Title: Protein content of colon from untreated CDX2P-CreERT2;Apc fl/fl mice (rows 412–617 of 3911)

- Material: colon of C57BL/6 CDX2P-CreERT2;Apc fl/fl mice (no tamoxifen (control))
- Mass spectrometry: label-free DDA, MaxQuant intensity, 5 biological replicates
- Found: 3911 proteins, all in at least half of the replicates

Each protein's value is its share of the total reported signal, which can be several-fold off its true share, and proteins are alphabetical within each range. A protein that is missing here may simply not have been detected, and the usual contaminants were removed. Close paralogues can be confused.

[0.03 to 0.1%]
gene	description
Aco1	Cytoplasmic aconitate hydratase
Adh5	Alcohol dehydrogenase class-3
Ak2	Adenylate kinase 2, mitochondrial
Ap2b1	AP-2 complex subunit beta
Arpc4	Actin-related protein 2/3 complex subunit 4
C5	Complement C5
Cand1	Cullin-associated NEDD8-dissociated protein 1
Capzb	F-actin-capping protein subunit beta
Cav1	Caveolin-1
Ces2c	Acylcarnitine hydrolase
Ckap4	Cytoskeleton-associated protein 4
Copg1	Coatomer subunit gamma-1
Coro1a	Coronin-1A
Coro1b	Coronin-1B
Cotl1	Coactosin-like protein
Eef1d	Elongation factor 1-delta
Erap1	Endoplasmic reticulum aminopeptidase 1
Fabp2	Fatty acid-binding protein, intestinal
Fermt2	Fermitin family homolog 2
G6pdx	Glucose-6-phosphate 1-dehydrogenase X
Glg1	Golgi apparatus protein 1
Golm1	Golgi membrane protein 1
Got1	Aspartate aminotransferase, cytoplasmic
Gsdmc2	Gasdermin-C2
Gsr	Glutathione reductase, mitochondrial
Gstm2	Glutathione S-transferase Mu 2
H2-Ab1	H-2 class II histocompatibility antigen, A beta chain
Hk2	Hexokinase-2
Hnrnpc	Heterogeneous nuclear ribonucleoproteins C1/C2
Hnrnpd	Heterogeneous nuclear ribonucleoprotein D0
Hpx	Hemopexin
Ilk	Scaffold protein ILK
Kars1	Lysine--tRNA ligase
Letm1	Mitochondrial proton/calcium exchanger protein
Lima1	LIM domain and actin-binding protein 1
Lrpprc	Leucine-rich PPR motif-containing protein, mitochondrial
Macroh2a1	Core histone macro-H2A.1
Mgst3	Glutathione S-transferase 3, mitochondrial
Misp	Mitotic interactor and substrate of PLK1
Mthfd1	C-1-tetrahydrofolate synthase, cytoplasmic
Myl3	Myosin light chain 3
Nmes1	Normal mucosa of esophagus-specific gene 1 protein
Nucb1	Nucleobindin-1
Oat	Ornithine aminotransferase, mitochondrial
Pdcd6ip	Programmed cell death 6-interacting protein
Pdlim7	PDZ and LIM domain protein 7
Prdx3	Thioredoxin-dependent peroxide reductase, mitochondrial
Psma4	Proteasome subunit alpha type-4
Psma5	Proteasome subunit alpha type-5
Psmb1	Proteasome subunit beta type-1
Psmd11	26S proteasome non-ATPase regulatory subunit 11
Psmd2	26S proteasome non-ATPase regulatory subunit 2
Rab2a	Ras-related protein Rab-2A
Rab7a	Ras-related protein Rab-7a
Rap1b	Ras-related protein Rap-1b
Rhoa	Transforming protein RhoA
Rpl13a	Large ribosomal subunit protein uL13
Rpl18a	Large ribosomal subunit protein eL20
Rpl19	Large ribosomal subunit protein eL19
Rpl21	Large ribosomal subunit protein eL21
Rpl24	Large ribosomal subunit protein eL24
Rpl27a	Large ribosomal subunit protein uL15
Rpl31	Large ribosomal subunit protein eL31
Rpl34	Large ribosomal subunit protein eL34
Rpl35a	Large ribosomal subunit protein eL33
Rpl38	Large ribosomal subunit protein eL38
Rps12	Small ribosomal subunit protein eS12
Rps6ka1	Ribosomal protein S6 kinase alpha-1
Samhd1	Deoxynucleoside triphosphate triphosphohydrolase SAMHD1
Sec31a	Protein transport protein Sec31A
Serpinh1	Serpin H1
Sucla2	Succinate--CoA ligase [ADP-forming] subunit beta, mitochondrial
Svs4	Seminal vesicle secretory protein 4
Tns1	Tensin-1
Tpm4	Tropomyosin alpha-4 chain
Tst	Thiosulfate sulfurtransferase
Tuba1a	Tubulin alpha-1A chain
Txnrd1	Thioredoxin reductase 1, cytoplasmic
Ube2l3	Ubiquitin-conjugating enzyme E2 L3
Uggt1	UDP-glucose:glycoprotein glucosyltransferase 1
Uqcrb	Cytochrome b-c1 complex subunit 7
Uqcrfs1	Cytochrome b-c1 complex subunit Rieske, mitochondrial
Ywhag	14-3-3 protein gamma

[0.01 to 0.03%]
gene	description
Acaa1a	3-ketoacyl-CoA thiolase A, peroxisomal
Acadm	Medium-chain specific acyl-CoA dehydrogenase, mitochondrial
Acox1	Peroxisomal acyl-coenzyme A oxidase 1
Adk	Adenosine kinase
Ahcyl2	Putative adenosylhomocysteinase 3
Aifm1	Apoptosis-inducing factor 1, mitochondrial
Ak3	GTP:AMP phosphotransferase AK3, mitochondrial
Aldh1l1	Cytosolic 10-formyltetrahydrofolate dehydrogenase
Aldh9a1	4-trimethylaminobutyraldehyde dehydrogenase
Anp32a	Acidic leucine-rich nuclear phosphoprotein 32 family member A
Apoa1	Apolipoprotein A-I
Arcn1	Coatomer subunit delta
Arhgap1	Rho GTPase-activating protein 1
Arpc2	Actin-related protein 2/3 complex subunit 2
Atp2a1	Sarcoplasmic/endoplasmic reticulum calcium ATPase 1
Atp2a3	Sarcoplasmic/endoplasmic reticulum calcium ATPase 3
Atp2b1	Plasma membrane calcium-transporting ATPase 1
Atp5f1d	ATP synthase F(1) complex subunit delta, mitochondrial
Atp6v1a	V-type proton ATPase catalytic subunit A
B2m	Beta-2-microglobulin
Bpnt1	3'(2'),5'-bisphosphate nucleotidase 1
Bsg	Basigin
Calu	Calumenin
Cdh1	Cadherin-1
Ces1f	Carboxylesterase 1F
Ces2e	Pyrethroid hydrolase Ces2e
Clca1	Calcium-activated chloride channel regulator 1
Cops7b	COP9 signalosome complex subunit 7b
Cstb	Cystatin-B
Ctsb	Cathepsin B
Cttn	Src substrate cortactin
Cyb5b	Cytochrome b5 type B
Dars1	Aspartate--tRNA ligase, cytoplasmic
Ddx1	ATP-dependent RNA helicase DDX1
Decr1	2,4-dienoyl-CoA reductase [(3E)-enoyl-CoA-producing], mitochondrial
Dlat	Dihydrolipoyllysine-residue acetyltransferase component of pyruvate dehydrogenase complex, mitochondrial
Dmbt1	Scavenger receptor cysteine-rich domain-containing protein DMBT1
Dnm2	Dynamin-2
Dpp3	Dipeptidyl peptidase 3
Dsg2	Desmoglein-2
Echs1	Enoyl-CoA hydratase, mitochondrial
Eef1b	Elongation factor 1-beta
Eif2s3x	Eukaryotic translation initiation factor 2 subunit 3, X-linked
Eif3b	Eukaryotic translation initiation factor 3 subunit B
Fam162a	Protein FAM162A
Fdps	Farnesyl pyrophosphate synthase
Fth1	Ferritin heavy chain
Ftl1	Ferritin light chain 1
Gars1	Glycine--tRNA ligase
Gbp2	Guanylate-binding protein 2
Glo1	Lactoylglutathione lyase
Gne	Bifunctional UDP-N-acetylglucosamine 2-epimerase/N-acetylmannosamine kinase
Gpa33	Cell surface A33 antigen
Gpx2	Glutathione peroxidase 2
Gss	Glutathione synthetase
H2az2/H2az1	Histone H2A.V
Hnrnph1	Heterogeneous nuclear ribonucleoprotein H
Hsd11b2	11-beta-hydroxysteroid dehydrogenase type 2
Hsd17b10	3-hydroxyacyl-CoA dehydrogenase type-2
Kif5b	Kinesin-1 heavy chain
Lars1	Leucine--tRNA ligase, cytoplasmic
Lasp1	LIM and SH3 domain protein 1
Lypla1	Acyl-protein thioesterase 1
Manf	Mesencephalic astrocyte-derived neurotrophic factor
Maob	Amine oxidase [flavin-containing] B
Me2	NAD-dependent malic enzyme, mitochondrial
Mtch2	Mitochondrial carrier homolog 2
Myo1c	Unconventional myosin-Ic
Nars1	Asparagine--tRNA ligase, cytoplasmic
Ndufa9	NADH dehydrogenase [ubiquinone] 1 alpha subcomplex subunit 9, mitochondrial
Ndufs2	NADH dehydrogenase [ubiquinone] iron-sulfur protein 2, mitochondrial
Ndufv1	NADH dehydrogenase [ubiquinone] flavoprotein 1, mitochondrial
Niban1	Protein Niban 1
Npepps	Puromycin-sensitive aminopeptidase
Oxct1	Succinyl-CoA:3-ketoacid coenzyme A transferase 1, mitochondrial
Palld	Palladin
Parva	Alpha-parvin
Pdha1	Pyruvate dehydrogenase E1 component subunit alpha, somatic form, mitochondrial
Ppid	Peptidyl-prolyl cis-trans isomerase D
Ppp1r12a	Protein phosphatase 1 regulatory subunit 12A
Prpf8	Pre-mRNA-processing-splicing factor 8
Psma2	Proteasome subunit alpha type-2
Psmb3	Proteasome subunit beta type-3
Psmd1	26S proteasome non-ATPase regulatory subunit 1
Pzp	Pregnancy zone protein
Q91V76	Ester hydrolase C11orf54 homolog
Rab14	Ras-related protein Rab-14
Rab6a/Rab6b	Ras-related protein Rab-6A
Rars1	Arginine--tRNA ligase, cytoplasmic
Rpl23	Large ribosomal subunit protein uL14
Rpl26	Large ribosomal subunit protein uL24
Rpl28	Large ribosomal subunit protein eL28
Rpl35	Large ribosomal subunit protein uL29
Rps14	Small ribosomal subunit protein uS11
Rps23	Small ribosomal subunit protein uS12
Rps25	Small ribosomal subunit protein eS25
Rps26	Small ribosomal subunit protein eS26
Rps28	Small ribosomal subunit protein eS28
Rtn4	Reticulon-4
Sdhb	Succinate dehydrogenase [ubiquinone] iron-sulfur subunit, mitochondrial
Sec61a1	Protein transport protein Sec61 subunit alpha isoform 1
Septin7	Septin-7
Serpina1d	Alpha-1-antitrypsin 1-4
Serpinc1	Antithrombin-III
Slmap	Sarcolemmal membrane-associated protein
Sod2	Superoxide dismutase [Mn], mitochondrial
Spr	Sepiapterin reductase
Srsf1	Serine/arginine-rich splicing factor 1
Svs5	Seminal vesicle secretory protein 5
Synpo2	Synaptopodin-2
Tap2	Antigen peptide transporter 2
Tmed10	Transmembrane emp24 domain-containing protein 10
Tmpo	Lamina-associated polypeptide 2, isoforms beta/delta/epsilon/gamma
Tmt1b	Thiol S-methyltransferase TMT1B
Tppp3	Tubulin polymerization-promoting protein family member 3
Tspan8	Tetraspanin-8
Ttr	Transthyretin
Tubb2b	Tubulin beta-2B chain
Uap1	UDP-N-acetylhexosamine pyrophosphorylase
Ube2n	Ubiquitin-conjugating enzyme E2 N
Vat1	Synaptic vesicle membrane protein VAT-1 homolog
Vps35	Vacuolar protein sorting-associated protein 35
Yy1/Yy2	Transcriptional repressor protein YY1